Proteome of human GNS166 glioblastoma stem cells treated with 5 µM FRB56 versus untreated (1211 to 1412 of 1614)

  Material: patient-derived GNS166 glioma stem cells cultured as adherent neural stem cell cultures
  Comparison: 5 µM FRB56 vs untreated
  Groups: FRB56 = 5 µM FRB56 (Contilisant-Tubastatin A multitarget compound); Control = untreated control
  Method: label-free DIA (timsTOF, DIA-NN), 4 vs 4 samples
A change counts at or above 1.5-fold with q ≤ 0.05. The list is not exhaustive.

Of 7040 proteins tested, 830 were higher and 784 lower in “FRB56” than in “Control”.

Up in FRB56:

| Gene | Protein name | Fold change | Replicates agreeing |
| --- | --- | --- | --- |
| RPAP3 | RNA polymerase II-associated protein 3 | 1.6-fold | 4/4 |
| GMPR | GMP reductase 1 | 1.6-fold | 4/4 |
| PLEKHO2 | Pleckstrin homology domain-containing family O member 2 | 1.6-fold | 4/4 |
| KRAS | GTPase KRas | 1.6-fold | 4/4 |
| SLC16A1 | Monocarboxylate transporter 1 | 1.6-fold | 4/4 |
| FRYL | Protein furry homolog-like | 1.6-fold | 4/4 |
| TBC1D13 | TBC1 domain family member 13 | 1.6-fold | 4/4 |
| SPIN4 | Spindlin-4 | 1.6-fold | 4/4 |
| ERGIC3 | Endoplasmic reticulum-Golgi intermediate compartment protein 3 | 1.6-fold | 4/4 |
| ABLIM1 | Actin-binding LIM protein 1 | 1.6-fold | 4/4 |
| GRPEL1 | GrpE protein homolog 1, mitochondrial | 1.6-fold | 4/4 |
| GRB2 | Growth factor receptor-bound protein 2 | 1.6-fold | 4/4 |
| ZNHIT6 | Box C/D snoRNA protein 1 | 1.6-fold | 4/4 |
| ZNRD2 | Protein ZNRD2 | 1.6-fold | 4/4 |
| PCCA | Propionyl-CoA carboxylase alpha chain, mitochondrial | 1.6-fold | 4/4 |
| PRKAR2B | cAMP-dependent protein kinase type II-beta regulatory subunit | 1.6-fold | 4/4 |
| MYO5B | Unconventional myosin-Vb | 1.6-fold | 4/4 |
| TBC1D20 | TBC1 domain family member 20 | 1.6-fold | 4/4 |
| EIF4H | Eukaryotic translation initiation factor 4H | 1.6-fold | 4/4 |
| CD55 | Complement decay-accelerating factor | 1.6-fold | 4/4 |
| PMM2 | Phosphomannomutase 2 | 1.6-fold | 4/4 |
| LRPPRC | Leucine-rich PPR motif-containing protein, mitochondrial | 1.6-fold | 4/4 |
| IRS2 | Insulin receptor substrate 2 | 1.6-fold | 4/4 |
| TMED10 | Transmembrane emp24 domain-containing protein 10 | 1.6-fold | 4/4 |
| ATP6V1H | V-type proton ATPase subunit H | 1.6-fold | 4/4 |
| DNAJC3 | DnaJ homolog subfamily C member 3 | 1.6-fold | 4/4 |
| MYH10 | Myosin-10 | 1.6-fold | 4/4 |
| MICU1 | Calcium uptake protein 1, mitochondrial | 1.6-fold | 4/4 |
| NDRG1 | Protein NDRG1 | 1.6-fold | 4/4 |
| ATP6V0D1 | V-type proton ATPase subunit d 1 | 1.6-fold | 4/4 |
| ASAH1 | Acid ceramidase | 1.6-fold | 4/4 |
| IQGAP2 | Ras GTPase-activating-like protein IQGAP2 | 1.6-fold | 4/4 |
| ABCD1 | ATP-binding cassette sub-family D member 1 | 1.6-fold | 4/4 |
| CMC2 | COX assembly mitochondrial protein 2 homolog | 1.6-fold | 4/4 |
| NCK1 | SH2/SH3 adapter protein NCK1 | 1.6-fold | 4/4 |
| NUCB1 | Nucleobindin-1 | 1.6-fold | 4/4 |
| WDCP | WD repeat and coiled-coil-containing protein | 1.6-fold | 4/4 |
| TLN2 | Talin-2 | 1.6-fold | 4/4 |
| TNFAIP8 | Tumor necrosis factor alpha-induced protein 8 | 1.6-fold | 4/4 |
| WDR19 | WD repeat-containing protein 19 | 1.6-fold | 4/4 |
| MAGI1 | Membrane-associated guanylate kinase, WW and PDZ domain-containing protein 1 | 1.6-fold | 4/4 |
| PALS2 | Protein PALS2 | 1.6-fold | 4/4 |
| MCAM | Cell surface glycoprotein MUC18 | 1.6-fold | 4/4 |
| RAB6A | Ras-related protein Rab-6A | 1.6-fold | 4/4 |
| ARL1 | ADP-ribosylation factor-like protein 1 | 1.6-fold | 4/4 |
| CHCHD2 | Coiled-coil-helix-coiled-coil-helix domain-containing protein 2 | 1.6-fold | 4/4 |
| EFHC1 | EF-hand domain-containing protein 1 | 1.6-fold | 4/4 |
| PPM1G | Protein phosphatase 1G | 1.6-fold | 4/4 |
| AAMDC | Mth938 domain-containing protein | 1.6-fold | 4/4 |
| PFKFB2 | 6-phosphofructo-2-kinase/fructose-2,6-bisphosphatase 2 | 1.6-fold | 4/4 |
| CHKA | Choline kinase alpha | 1.6-fold | 4/4 |
| PPM1E | Protein phosphatase 1E | 1.6-fold | 4/4 |
| PRICKLE2 | Prickle-like protein 2 | 1.6-fold | 4/4 |
| CACYBP | Calcyclin-binding protein | 1.6-fold | 4/4 |
| EYA3 | Protein phosphatase EYA3 | 1.6-fold | 4/4 |
| ACSF2 | Medium-chain acyl-CoA ligase ACSF2, mitochondrial | 1.6-fold | 4/4 |
| CYB5R4 | Cytochrome b5 reductase 4 | 1.6-fold | 4/4 |
| ATP2B1 | Plasma membrane calcium-transporting ATPase 1 | 1.6-fold | 4/4 |
| BZW2 | eIF5-mimic protein 1 | 1.6-fold | 4/4 |
| NCAM1 | Neural cell adhesion molecule 1 | 1.6-fold | 4/4 |
| AP2A1 | AP-2 complex subunit alpha-1 | 1.6-fold | 4/4 |
| IDI1 | Isopentenyl-diphosphate Delta-isomerase 1 | 1.6-fold | 4/4 |
| OTULIN | Ubiquitin thioesterase otulin | 1.6-fold | 4/4 |
| CRY2 | Cryptochrome-2 | 1.6-fold | 4/4 |
| HCCS | Holocytochrome c-type synthase | 1.6-fold | 4/4 |
| FXR1 | RNA-binding protein FXR1 | 1.6-fold | 4/4 |
| LTA4H | Leukotriene A-4 hydrolase | 1.6-fold | 4/4 |
| HSPA4L | Heat shock 70 kDa protein 4L | 1.6-fold | 4/4 |
| NHEJ1 | Non-homologous end-joining factor 1 | 1.6-fold | 4/4 |
| AMN1 | Protein AMN1 homolog | 1.6-fold | 4/4 |
| SUB1 | Activated RNA polymerase II transcriptional coactivator p15 | 1.6-fold | 4/4 |
| GNS | N-acetylglucosamine-6-sulfatase | 1.6-fold | 4/4 |
| CCDC82 | Coiled-coil domain-containing protein 82 | 1.6-fold | 4/4 |
| ANXA2 | Annexin A2 | 1.6-fold | 4/4 |
| LGMN | Legumain | 1.6-fold | 4/4 |
| ETFDH | Electron transfer flavoprotein-ubiquinone oxidoreductase, mitochondrial | 1.6-fold | 4/4 |
| GEMIN2 | Gem-associated protein 2 | 1.6-fold | 4/4 |
| ENOPH1 | Enolase-phosphatase E1 | 1.6-fold | 4/4 |
| MINPP1 | Multiple inositol polyphosphate phosphatase 1 | 1.6-fold | 4/4 |
| SNX2 | Sorting nexin-2 | 1.6-fold | 4/4 |
| TCAF1 | TRPM8 channel-associated factor 1 | 1.6-fold | 4/4 |
| TMEM63B | Mechanosensitive cation channel TMEM63B | 1.6-fold | 4/4 |
| ACAP2 | Arf-GAP with coiled-coil, ANK repeat and PH domain-containing protein 2 | 1.6-fold | 4/4 |
| KCTD5 | BTB/POZ domain-containing protein KCTD5 | 1.6-fold | 4/4 |
| UBAP2 | Ubiquitin-associated protein 2 | 1.6-fold | 4/4 |
| MVP | Major vault protein | 1.6-fold | 4/4 |
| HSPA1A/HSPA1B | Heat shock 70 kDa protein 1A | 1.6-fold | 4/4 |
| L2HGDH | L-2-hydroxyglutarate dehydrogenase, mitochondrial | 1.6-fold | 4/4 |
| HSDL1 | Inactive hydroxysteroid dehydrogenase-like protein 1 | 1.6-fold | 4/4 |
| PCDH17 | Protocadherin-17 | 1.6-fold | 4/4 |
| GUCY1B1 | Guanylate cyclase soluble subunit beta-1 | 1.6-fold | 4/4 |
| WDR89 | WD repeat-containing protein 89 | 1.6-fold | 4/4 |
| KRT8 | Keratin, type II cytoskeletal 8 | 1.6-fold | 4/4 |
| TTC21B | Tetratricopeptide repeat protein 21B | 1.6-fold | 4/4 |
| PFKFB3 | 6-phosphofructo-2-kinase/fructose-2,6-bisphosphatase 3 | 1.6-fold | 4/4 |
| CPNE1 | Copine-1 | 1.6-fold | 4/4 |
| PACSIN2 | Protein kinase C and casein kinase substrate in neurons protein 2 | 1.6-fold | 4/4 |
| MTM1 | Myotubularin | 1.6-fold | 4/4 |
| ATP13A1 | Endoplasmic reticulum transmembrane helix translocase | 1.6-fold | 4/4 |
| SLC25A4 | ADP/ATP translocase 1 | 1.6-fold | 4/4 |
| SNAP23 | Synaptosomal-associated protein 23 | 1.6-fold | 4/4 |
| RUFY3 | Protein RUFY3 | 1.6-fold | 4/4 |

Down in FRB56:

| Gene | Name | Fold change | Replicates agreeing |
| --- | --- | --- | --- |
| ORC6 | Origin recognition complex subunit 6 | 1.6-fold | 3/3 |
| STAG2 | Cohesin subunit SA-2 | 1.6-fold | 4/4 |
| DCTD | Deoxycytidylate deaminase | 1.6-fold | 4/4 |
| CHTF18 | Chromosome transmission fidelity protein 18 homolog | 1.6-fold | 4/4 |
| ZNF579 | Zinc finger protein 579 | 1.6-fold | 4/4 |
| NCOR2 | Nuclear receptor corepressor 2 | 1.6-fold | 4/4 |
| IFI35 | Interferon-induced 35 kDa protein | 1.6-fold | 4/4 |
| URGCP | Up-regulator of cell proliferation | 1.6-fold | 4/4 |
| PRSS12 | Neurotrypsin | 1.6-fold | 4/4 |
| F3 | Tissue factor | 1.6-fold | 4/4 |
| SNTB1 | Beta-1-syntrophin | 1.6-fold | 4/4 |
| TTC39C | Tetratricopeptide repeat protein 39C | 1.6-fold | 4/4 |
| CCAR1 | Cell division cycle and apoptosis regulator protein 1 | 1.6-fold | 4/4 |
| SRC | Proto-oncogene tyrosine-protein kinase Src | 1.6-fold | 4/4 |
| EIF4G2 | Eukaryotic translation initiation factor 4 gamma 2 | 1.6-fold | 4/4 |
| POLA2 | DNA polymerase alpha subunit B | 1.6-fold | 4/4 |
| ZNF292 | Zinc finger protein 292 | 1.6-fold | 4/4 |
| SCAF8 | SR-related and CTD-associated factor 8 | 1.6-fold | 4/4 |
| PMF1 | Polyamine-modulated factor 1 | 1.6-fold | 3/3 |
| SMAD3 | Mothers against decapentaplegic homolog 3 | 1.6-fold | 4/4 |
| UCKL1 | Uridine-cytidine kinase-like 1 | 1.6-fold | 4/4 |
| GSK3A | Glycogen synthase kinase-3 alpha | 1.6-fold | 4/4 |
| S100A10 | Protein S100-A10 | 1.6-fold | 4/4 |
| SLC12A7 | Solute carrier family 12 member 7 | 1.6-fold | 4/4 |
| HP1BP3 | Heterochromatin protein 1-binding protein 3 | 1.6-fold | 4/4 |
| TRIP12 | E3 ubiquitin-protein ligase TRIP12 | 1.6-fold | 4/4 |
| STAT5B | Signal transducer and activator of transcription 5B | 1.6-fold | 4/4 |
| PANK4 | 4'-phosphopantetheine phosphatase | 1.6-fold | 4/4 |
| MAU2 | MAU2 chromatid cohesion factor homolog | 1.6-fold | 4/4 |
| MED30 | Mediator of RNA polymerase II transcription subunit 30 | 1.6-fold | 4/4 |
| TAF10 | Transcription initiation factor TFIID subunit 10 | 1.6-fold | 4/4 |
| CLIP1 | CAP-Gly domain-containing linker protein 1 | 1.6-fold | 4/4 |
| PNMA2 | Paraneoplastic antigen Ma2 | 1.6-fold | 4/4 |
| UBAP1 | Ubiquitin-associated protein 1 | 1.6-fold | 4/4 |
| TXNDC15 | Thioredoxin domain-containing protein 15 | 1.6-fold | 4/4 |
| PCM1 | Pericentriolar material 1 protein | 1.6-fold | 4/4 |
| NFATC2IP | NFATC2-interacting protein | 1.6-fold | 4/4 |
| TP53I3 | Quinone oxidoreductase PIG3 | 1.6-fold | 4/4 |
| SOX2 | Transcription factor SOX-2 | 1.6-fold | 4/4 |
| GLE1 | mRNA export factor GLE1 | 1.6-fold | 4/4 |
| EBP | 3-beta-hydroxysteroid-Delta(8),Delta(7)-isomerase | 1.6-fold | 4/4 |
| CGGBP1 | CGG triplet repeat-binding protein 1 | 1.6-fold | 4/4 |
| RABEP2 | Rab GTPase-binding effector protein 2 | 1.6-fold | 4/4 |
| PXN | Paxillin | 1.6-fold | 4/4 |
| ZDHHC20 | Palmitoyltransferase ZDHHC20 | 1.6-fold | 4/4 |
| PPP2R5C | Serine/threonine-protein phosphatase 2A 56 kDa regulatory subunit gamma isoform | 1.6-fold | 4/4 |
| SQSTM1 | Sequestosome-1 | 1.6-fold | 4/4 |
| MAP3K6 | Mitogen-activated protein kinase kinase kinase 6 | 1.6-fold | 4/4 |
| BAZ1B | Tyrosine-protein kinase BAZ1B | 1.6-fold | 4/4 |
| TIA1 | Cytotoxic granule associated RNA binding protein TIA1 | 1.6-fold | 4/4 |
| PBDC1 | Protein PBDC1 | 1.6-fold | 4/4 |
| RFT1 | Man(5)GlcNAc(2)-PP-dolichol translocation protein RFT1 | 1.6-fold | 4/4 |
| SMARCAD1 | SWI/SNF-related matrix-associated actin-dependent regulator of chromatin subfamily A containing DEAD/H box 1 | 1.6-fold | 4/4 |
| MDP1 | Magnesium-dependent phosphatase 1 | 1.6-fold | 4/4 |
| MPDU1 | Mannose-P-dolichol utilization defect 1 protein | 1.6-fold | 4/4 |
| MTMR1 | Phosphatidylinositol-3-phosphate phosphatase MTMR1 | 1.6-fold | 4/4 |
| POP4 | Ribonuclease P protein subunit p29 | 1.6-fold | 4/4 |
| TAF6 | Transcription initiation factor TFIID subunit 6 | 1.6-fold | 4/4 |
| AHNAK | Neuroblast differentiation-associated protein AHNAK | 1.6-fold | 4/4 |
| RCC1L | RCC1-like G exchanging factor-like protein | 1.6-fold | 4/4 |
| FEN1 | Flap endonuclease 1 | 1.6-fold | 4/4 |
| GLIPR1 | Glioma pathogenesis-related protein 1 | 1.6-fold | 4/4 |
| SPARC | SPARC | 1.6-fold | 4/4 |
| JPH2 | Junctophilin-2 | 1.6-fold | 4/4 |
| COIL | Coilin | 1.6-fold | 4/4 |
| POLD2 | DNA polymerase delta subunit 2 | 1.6-fold | 4/4 |
| DCAF1 | DDB1- and CUL4-associated factor 1 | 1.6-fold | 4/4 |
| CEP250 | Centrosome-associated protein CEP250 | 1.6-fold | 4/4 |
| RNH1 | Ribonuclease inhibitor | 1.6-fold | 4/4 |
| CNOT9 | CCR4-NOT transcription complex subunit 9 | 1.6-fold | 4/4 |
| PHKA1 | Phosphorylase b kinase regulatory subunit alpha, skeletal muscle isoform | 1.6-fold | 4/4 |
| PRKRIP1 | PRKR-interacting protein 1 | 1.6-fold | 4/4 |
| DDX6 | Probable ATP-dependent RNA helicase DDX6 | 1.6-fold | 4/4 |
| MTCL1 | Microtubule cross-linking factor 1 | 1.6-fold | 4/4 |
| PHLDB1 | Pleckstrin homology-like domain family B member 1 | 1.6-fold | 4/4 |
| DICER1 | Endoribonuclease Dicer | 1.6-fold | 4/4 |
| CD151 | CD151 antigen | 1.6-fold | 4/4 |
| MYOF | Myoferlin | 1.6-fold | 4/4 |
| PSMD5 | 26S proteasome non-ATPase regulatory subunit 5 | 1.6-fold | 4/4 |
| METAP2 | Methionine aminopeptidase 2 | 1.6-fold | 4/4 |
| UNG | Uracil-DNA glycosylase | 1.6-fold | 4/4 |
| NDUFA9 | NADH dehydrogenase [ubiquinone] 1 alpha subcomplex subunit 9, mitochondrial | 1.6-fold | 4/4 |
| NRG1 | Pro-neuregulin-1, membrane-bound isoform | 1.6-fold | 4/4 |
| TRAM1 | Translocating chain-associated membrane protein 1 | 1.6-fold | 4/4 |
| HEATR3 | HEAT repeat-containing protein 3 | 1.6-fold | 4/4 |
| WDFY3 | WD repeat and FYVE domain-containing protein 3 | 1.6-fold | 4/4 |
| SMAP1 | Stromal membrane-associated protein 1 | 1.6-fold | 4/4 |
| ITGB8 | Integrin beta-8 | 1.6-fold | 4/4 |
| MED1 | Mediator of RNA polymerase II transcription subunit 1 | 1.6-fold | 4/4 |
| WDR4 | tRNA (guanine-N(7)-)-methyltransferase non-catalytic subunit WDR4 | 1.6-fold | 4/4 |
| CDC27 | Cell division cycle protein 27 homolog | 1.6-fold | 4/4 |
| ZBTB20 | Zinc finger and BTB domain-containing protein 20 | 1.6-fold | 4/4 |
| KDM5C | Lysine-specific demethylase 5C | 1.6-fold | 4/4 |
| SPRY4 | Protein sprouty homolog 4 | 1.6-fold | 4/4 |
| CAMK1 | Calcium/calmodulin-dependent protein kinase type 1 | 1.6-fold | 4/4 |
| METTL1 | tRNA (guanine-N(7)-)-methyltransferase | 1.6-fold | 4/4 |
| SRRM2 | Serine/arginine repetitive matrix protein 2 | 1.6-fold | 4/4 |
| B3GLCT | Beta-1,3-glucosyltransferase | 1.6-fold | 4/4 |
| NDUFA6 | NADH dehydrogenase [ubiquinone] 1 alpha subcomplex subunit 6 | 1.6-fold | 4/4 |
| MICAL1 | [F-actin]-monooxygenase MICAL1 | 1.6-fold | 4/4 |